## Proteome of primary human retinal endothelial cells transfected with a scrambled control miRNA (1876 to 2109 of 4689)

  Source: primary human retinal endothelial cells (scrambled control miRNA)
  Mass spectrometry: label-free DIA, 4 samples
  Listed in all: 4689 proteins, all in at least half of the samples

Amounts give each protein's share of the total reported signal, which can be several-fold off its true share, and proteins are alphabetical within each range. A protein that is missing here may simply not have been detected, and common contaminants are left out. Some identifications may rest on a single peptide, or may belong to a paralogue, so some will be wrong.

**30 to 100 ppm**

| symbol | protein id | description |
| --- | --- | --- |
| ACAD9 | Q9H845 | Complex I assembly factor ACAD9, mitochondrial |
| ACADM | P11310 | Medium-chain specific acyl-CoA dehydrogenase, mitochondrial |
| ACOX1 | Q15067 | Peroxisomal acyl-coenzyme A oxidase 1 |
| AFG3L2 | Q9Y4W6 | Mitochondrial inner membrane m-AAA protease component AFG3L2 |
| AGO1 | Q9UL18 | Protein argonaute-1 |
| AHCYL1 | O43865 | S-adenosylhomocysteine hydrolase-like protein 1 |
| AIP | O00170 | AH receptor-interacting protein |
| AKR1A1 | P14550 | Aldo-keto reductase family 1 member A1 |
| ANKRD50 | Q9ULJ7 | Ankyrin repeat domain-containing protein 50 |
| ANTXR2 | P58335 | Anthrax toxin receptor 2 |
| APIP | Q96GX9 | Methylthioribulose-1-phosphate dehydratase |
| ARFGAP3 | Q9NP61 | ADP-ribosylation factor GTPase-activating protein 3 |
| ARHGAP35 | Q9NRY4 | Rho GTPase-activating protein 35 |
| ARHGEF7 | Q14155 | Rho guanine nucleotide exchange factor 7 |
| ASCC3 | Q8N3C0 | Activating signal cointegrator 1 complex subunit 3 |
| ATP6AP1 | Q15904 | V-type proton ATPase subunit S1 |
| ATP6V1C1 | P21283 | V-type proton ATPase subunit C 1 |
| BAG2 | O95816 | BAG family molecular chaperone regulator 2 |
| BCR | P11274 | Breakpoint cluster region protein |
| BDH2 | Q9BUT1 | Dehydrogenase/reductase SDR family member 6 |
| BPNT1 | O95861 | 3'(2'),5'-bisphosphate nucleotidase 1 |
| BPNT2 | Q9NX62 | Golgi-resident adenosine 3',5'-bisphosphate 3'-phosphatase |
| BRD4 | O60885 | Bromodomain-containing protein 4 |
| C11orf68 | Q9H3H3 | UPF0696 protein C11orf68 |
| CAMK2G | Q13555 | Calcium/calmodulin-dependent protein kinase type II subunit gamma |
| CASP6 | P55212 | Caspase-6 |
| CD2AP | Q9Y5K6 | CD2-associated protein |
| CD47 | Q08722 | Leukocyte surface antigen CD47 |
| CDK1 | P06493 | Cyclin-dependent kinase 1 |
| CDK17 | Q00537 | Cyclin-dependent kinase 17 |
| CEBPZ | Q03701 | CCAAT/enhancer-binding protein zeta |
| CHLSN | Q9BRJ6 | Protein cholesin |
| CHPF2 | Q9P2E5 | Chondroitin sulfate glucuronyltransferase |
| CMAS | Q8NFW8 | N-acylneuraminate cytidylyltransferase |
| CMBL | Q96DG6 | Carboxymethylenebutenolidase homolog |
| CNP | P09543 | 2',3'-cyclic-nucleotide 3'-phosphodiesterase |
| COL4A1 | P02462 | Collagen alpha-1(IV) chain |
| COL4A2 | P08572 | Collagen alpha-2(IV) chain |
| COMMD2 | Q86X83 | COMM domain-containing protein 2 |
| COPS5 | Q92905 | COP9 signalosome complex subunit 5 |
| COPS7B | Q9H9Q2 | COP9 signalosome complex subunit 7b |
| CPNE2 | Q96FN4 | Copine-2 |
| CREB1 | P16220 | Cyclic AMP-responsive element-binding protein 1 |
| CSTF3 | Q12996 | Cleavage stimulation factor subunit 3 |
| CUL1 | Q13616 | Cullin-1 |
| CUL5 | Q93034 | Cullin-5 |
| DAP3 | P51398 | Small ribosomal subunit protein mS29 |
| DCTN5 | Q9BTE1 | Dynactin subunit 5 |
| DCTN6 | O00399 | Dynactin subunit 6 |
| DDAH1 | O94760 | N(G),N(G)-dimethylarginine dimethylaminohydrolase 1 |
| DDX18 | Q9NVP1 | ATP-dependent RNA helicase DDX18 |
| DHFR | P00374 | Dihydrofolate reductase |
| DHX29 | Q7Z478 | ATP-dependent RNA helicase DHX29 |
| DIS3 | Q9Y2L1 | Exosome complex exonuclease RRP44 |
| DNAJA3 | Q96EY1 | DnaJ homolog subfamily A member 3, mitochondrial |
| DNAJC11 | Q9NVH1 | DnaJ homolog subfamily C member 11 |
| DNAJC2 | Q99543 | DnaJ homolog subfamily C member 2 |
| DOCK6 | Q96HP0 | Dedicator of cytokinesis protein 6 |
| DUSP3 | P51452 | Dual specificity protein phosphatase 3 |
| DUT | P33316 | Deoxyuridine 5'-triphosphate nucleotidohydrolase, mitochondrial |
| ECHDC1 | Q9NTX5 | Ethylmalonyl-CoA decarboxylase |
| EDF1 | O60869 | Endothelial differentiation-related factor 1 |
| EIF2B2 | P49770 | Translation initiation factor eIF2B subunit beta |
| EIF4E2 | O60573 | Eukaryotic translation initiation factor 4E type 2 |
| ELP1 | O95163 | Elongator complex protein 1 |
| EMC2 | Q15006 | ER membrane protein complex subunit 2 |
| EML1 | O00423 | Echinoderm microtubule-associated protein-like 1 |
| EPHX1 | P07099 | Epoxide hydrolase 1 |
| ERAP2 | Q6P179 | Endoplasmic reticulum aminopeptidase 2 |
| ERCC2 | P18074 | General transcription and DNA repair factor IIH helicase subunit XPD |
| ERLIN1 | O75477 | Erlin-1 |
| ERLIN2 | O94905 | Erlin-2 |
| ERMP1 | Q7Z2K6 | Endoplasmic reticulum metallopeptidase 1 |
| EXOC3 | O60645 | Exocyst complex component 3 |
| EXOC4 | Q96A65 | Exocyst complex component 4 |
| EXOSC4 | Q9NPD3 | Exosome complex component RRP41 |
| EXOSC6 | Q5RKV6 | Exosome complex component MTR3 |
| FABP4 | P15090 | Fatty acid-binding protein, adipocyte |
| FAM241A | Q8N8J7 | Uncharacterized protein FAM241A |
| FBXO22 | Q8NEZ5 | F-box only protein 22 |
| FKBP8 | Q14318 | Peptidyl-prolyl cis-trans isomerase FKBP8 |
| FTO | Q9C0B1 | Alpha-ketoglutarate-dependent dioxygenase FTO |
| GEMIN5 | Q8TEQ6 | Gem-associated protein 5 |
| GGCT | O75223 | Gamma-glutamylcyclotransferase |
| GNA13 | Q14344 | Guanine nucleotide-binding protein subunit alpha-13 |
| GTPBP1 | O00178 | GTP-binding protein 1 |
| HEATR1 | Q9H583 | HEAT repeat-containing protein 1 |
| HERC4 | Q5GLZ8 | Probable E3 ubiquitin-protein ligase HERC4 |
| HEXB | P07686 | Beta-hexosaminidase subunit beta |
| HSDL1 | Q3SXM5 | Inactive hydroxysteroid dehydrogenase-like protein 1 |
| HSDL2 | Q6YN16 | Hydroxysteroid dehydrogenase-like protein 2 |
| IDH3A | P50213 | Isocitrate dehydrogenase [NAD] subunit alpha, mitochondrial |
| IGF2R | P11717 | Cation-independent mannose-6-phosphate receptor |
| IGFBP7 | Q16270 | Insulin-like growth factor-binding protein 7 |
| ILKAP | Q9H0C8 | Integrin-linked kinase-associated serine/threonine phosphatase 2C |
| INPP5D | Q92835 | Phosphatidylinositol 3,4,5-trisphosphate 5-phosphatase 1 |
| INTS9 | Q9NV88 | Integrator complex subunit 9 |
| IST1 | P53990 | IST1 homolog |
| ITGA3 | P26006 | Integrin alpha-3 |
| ITGB5 | P18084 | Integrin beta-5 |
| IVD | P26440 | Isovaleryl-CoA dehydrogenase, mitochondrial |
| KHSRP | Q92945 | Far upstream element-binding protein 2 |
| LARP4B | Q92615 | La-related protein 4B |
| LYAR | Q9NX58 | Cell growth-regulating nucleolar protein |
| MEMO1 | Q9Y316 | Protein MEMO1 |
| METAP1 | P53582 | Methionine aminopeptidase 1 |
| MLEC | Q14165 | Malectin |
| MOB1B/MOB1A | Q7L9L4 | MOB kinase activator 1B |
| MOB2 | Q70IA6 | MOB kinase activator 2 |
| MOB3A | Q96BX8 | MOB kinase activator 3A |
| MRE11 | P49959 | Double-strand break repair protein MRE11 |
| MRPL1 | Q9BYD6 | Large ribosomal subunit protein uL1m |
| MRPL2 | Q5T653 | Large ribosomal subunit protein uL2m |
| MRPL3 | P09001 | Large ribosomal subunit protein uL3m |
| MRPL43 | Q8N983 | Large ribosomal subunit protein mL43 |
| MRPL44 | Q9H9J2 | Large ribosomal subunit protein mL44 |
| MRPS5 | P82675 | Small ribosomal subunit protein uS5m |
| MTA3 | Q9BTC8 | Metastasis-associated protein MTA3 |
| MTMR2 | Q13614 | Phosphatidylinositol-3,5-bisphosphate 3-phosphatase MTMR2 |
| MTMR9 | Q96QG7 | Myotubularin-related protein 9 |
| MTX1 | Q13505 | Metaxin-1 |
| MYO5A | Q9Y4I1 | Unconventional myosin-Va |
| NAA10 | P41227 | N-alpha-acetyltransferase 10 |
| NAA25 | Q14CX7 | N-alpha-acetyltransferase 25, NatB auxiliary subunit |
| NCK1 | P16333 | SH2/SH3 adapter protein NCK1 |
| NCOA5 | Q9HCD5 | Nuclear receptor coactivator 5 |
| NDUFS2 | O75306 | NADH dehydrogenase [ubiquinone] iron-sulfur protein 2, mitochondrial |
| NELFE | P18615 | Negative elongation factor E |
| NID1 | P14543 | Nidogen-1 |
| NIFK | Q9BYG3 | MKI67 FHA domain-interacting nucleolar phosphoprotein |
| NIP7 | Q9Y221 | 60S ribosome subunit biogenesis protein NIP7 homolog |
| NRP2 | O60462 | Neuropilin-2 |
| NSA2 | O95478 | Ribosome biogenesis protein NSA2 homolog |
| NSF | P46459 | Vesicle-fusing ATPase |
| NUP107 | P57740 | Nuclear pore complex protein Nup107 |
| NUP205 | Q92621 | Nuclear pore complex protein Nup205 |
| NUP214 | P35658 | Nuclear pore complex protein Nup214 |
| NUP85 | Q9BW27 | Nuclear pore complex protein Nup85 |
| OPA1 | O60313 | Dynamin-like GTPase OPA1, mitochondrial |
| OSBPL2 | Q9H1P3 | Oxysterol-binding protein-related protein 2 |
| OTUD6B | Q8N6M0 | Deubiquitinase OTUD6B |
| P3H4 | Q92791 | Endoplasmic reticulum protein SC65 |
| PANX1 | Q96RD7 | Pannexin-1 |
| PCK2 | Q16822 | Phosphoenolpyruvate carboxykinase [GTP], mitochondrial |
| PCYT1A | P49585 | Choline-phosphate cytidylyltransferase A |
| PDCD5 | O14737 | Programmed cell death protein 5 |
| PDPR | Q8NCN5 | Pyruvate dehydrogenase phosphatase regulatory subunit, mitochondrial |
| PHLDB1 | Q86UU1 | Pleckstrin homology-like domain family B member 1 |
| PLSCR4 | Q9NRQ2 | Phospholipid scramblase 4 |
| POLR2B | P30876 | DNA-directed RNA polymerase II subunit RPB2 |
| PPIC | P45877 | Peptidyl-prolyl cis-trans isomerase C |
| PRMT3 | O60678 | Protein arginine N-methyltransferase 3 |
| PRP4K | Q13523 | Serine/threonine-protein kinase PRP4 homolog |
| PRPF38A | Q8NAV1 | Pre-mRNA-splicing factor 38A |
| PRPF4 | O43172 | U4/U6 small nuclear ribonucleoprotein Prp4 |
| PRPSAP2 | O60256 | Phosphoribosyl pyrophosphate synthase-associated protein 2 |
| PRRC2C | Q9Y520 | Protein PRRC2C |
| PSMB8 | P28062 | Proteasome subunit beta type-8 |
| PSMD8 | P48556 | 26S proteasome non-ATPase regulatory subunit 8 |
| PTDSS2 | Q9BVG9 | Phosphatidylserine synthase 2 |
| PTPN11 | Q06124 | Tyrosine-protein phosphatase non-receptor type 11 |
| PUM3 | Q15397 | Pumilio homolog 3 |
| PUS1 | Q9Y606 | Pseudouridylate synthase 1 homolog |
| PXN | P49023 | Paxillin |
| Q6ZSR9 | Q6ZSR9 | Uncharacterized protein FLJ45252 |
| QSOX1 | O00391 | Sulfhydryl oxidase 1 |
| RAB11FIP5 | Q9BXF6 | Rab11 family-interacting protein 5 |
| RAB22A | Q9UL26 | Ras-related protein Rab-22A |
| RAB8A | P61006 | Ras-related protein Rab-8A |
| RALGAPB | Q86X10 | Ral GTPase-activating protein subunit beta |
| RASA1 | P20936 | Ras GTPase-activating protein 1 |
| RBM10 | P98175 | RNA-binding protein 10 |
| RBM12 | Q9NTZ6 | RNA-binding protein 12 |
| RDH13 | Q8NBN7 | Retinol dehydrogenase 13 |
| RHOB | P62745 | Rho-related GTP-binding protein RhoB |
| RPL22L1 | Q6P5R6 | Ribosomal protein eL22-like |
| RPRD1A | Q96P16 | Regulation of nuclear pre-mRNA domain-containing protein 1A |
| RRP12 | Q5JTH9 | RRP12-like protein |
| RTF1 | Q92541 | RNA polymerase-associated protein RTF1 homolog |
| RUFY1 | Q96T51 | RUN and FYVE domain-containing protein 1 |
| S100A6 | P06703 | Protein S100-A6 |
| SAFB2 | Q14151 | Scaffold attachment factor B2 |
| SAMHD1 | Q9Y3Z3 | Deoxynucleoside triphosphate triphosphohydrolase SAMHD1 |
| SEC23B | Q15437 | Protein transport protein Sec23B |
| SHC1 | P29353 | SHC-transforming protein 1 |
| SHOC2 | Q9UQ13 | Leucine-rich repeat protein SHOC-2 |
| SHROOM4 | Q9ULL8 | Protein Shroom4 |
| SLC25A11 | Q02978 | Mitochondrial 2-oxoglutarate/malate carrier protein |
| SMAD2 | Q15796 | Mothers against decapentaplegic homolog 2 |
| SMARCC2 | Q8TAQ2 | SWI/SNF complex subunit SMARCC2 |
| SMC3 | Q9UQE7 | Structural maintenance of chromosomes protein 3 |
| SMN1 | Q16637 | Survival motor neuron protein |
| SNX17 | Q15036 | Sorting nexin-17 |
| SNX4 | O95219 | Sorting nexin-4 |
| SNX5 | Q9Y5X3 | Sorting nexin-5 |
| SOAT1 | P35610 | Sterol O-acyltransferase 1 |
| SPECC1L | Q69YQ0 | Cytospin-A |
| SRPX | P78539 | Sushi repeat-containing protein SRPX |
| ST3GAL6 | Q9Y274 | Type 2 lactosamine alpha-2,3-sialyltransferase |
| STAT6 | P42226 | Signal transducer and activator of transcription 6 |
| STIM1 | Q13586 | Stromal interaction molecule 1 |
| STOML2 | Q9UJZ1 | Stomatin-like protein 2, mitochondrial |
| STRN | O43815 | Striatin |
| STXBP1 | P61764 | Syntaxin-binding protein 1 |
| SUPT5H | O00267 | Transcription elongation factor SPT5 |
| TAGLN | Q01995 | Transgelin |
| TBC1D20 | Q96BZ9 | TBC1 domain family member 20 |
| TBC1D9B | Q66K14 | TBC1 domain family member 9B |
| TBCC | Q15814 | Tubulin-specific chaperone C |
| TBCD | Q9BTW9 | Tubulin-specific chaperone D |
| TBL2 | Q9Y4P3 | Transducin beta-like protein 2 |
| TCAF2 | A6NFQ2 | TRPM8 channel-associated factor 2 |
| TEX264 | Q9Y6I9 | Testis-expressed protein 264 |
| THOC3 | Q96J01 | THO complex subunit 3 |
| TIMM22 | Q9Y584 | Mitochondrial import inner membrane translocase subunit Tim22 |
| TMEM263 | Q8WUH6 | Transmembrane protein 263 |
| TOMM34 | Q15785 | Mitochondrial import receptor subunit TOM34 |
| TOR1B | O14657 | Torsin-1B |
| TPRG1L | Q5T0D9 | Tumor protein p63-regulated gene 1-like protein |
| TRIP10 | Q15642 | Cdc42-interacting protein 4 |
| TSR1 | Q2NL82 | Pre-rRNA-processing protein TSR1 homolog |
| UBE2N | P61088 | Ubiquitin-conjugating enzyme E2 N |
| VRK1 | Q99986 | Serine/threonine-protein kinase VRK1 |
| WASHC5 | Q12768 | WASH complex subunit 5 |
| WDFY1 | Q8IWB7 | WD repeat and FYVE domain-containing protein 1 |
| XRCC1 | P18887 | DNA repair protein XRCC1 |
| XXYLT1 | Q8NBI6 | Xyloside xylosyltransferase 1 |
| YARS2 | Q9Y2Z4 | Tyrosine--tRNA ligase, mitochondrial |
| ZC3H7A | Q8IWR0 | Zinc finger CCCH domain-containing protein 7A |
| ZFPL1 | O95159 | Zinc finger protein-like 1 |
| ZMPSTE24 | O75844 | CAAX prenyl protease 1 homolog |
| ZNF185 | O15231 | Zinc finger protein 185 |
| ZRANB2 | O95218 | Zinc finger Ran-binding domain-containing protein 2 |
| ZW10 | O43264 | Centromere/kinetochore protein zw10 homolog |